**Salmo salar ahcy (Adenosylhomocysteinase) [B5DGE0]**

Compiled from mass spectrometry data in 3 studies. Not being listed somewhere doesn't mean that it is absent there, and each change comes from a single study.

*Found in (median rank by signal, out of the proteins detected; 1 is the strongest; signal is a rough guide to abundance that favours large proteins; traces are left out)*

pituitary gland — #53 of 9400 (1 study)
cerebellum — #220 of 9300 (1 study)
telencephalon — #260 of 9700 (1 study)
optic tectum — #340 of 9400 (1 study)
medulla oblongata — #360 of 9100 (1 study)
skin mucus — #120 of 860 (1 study)
foodcrust — #83 of 190 (1 study)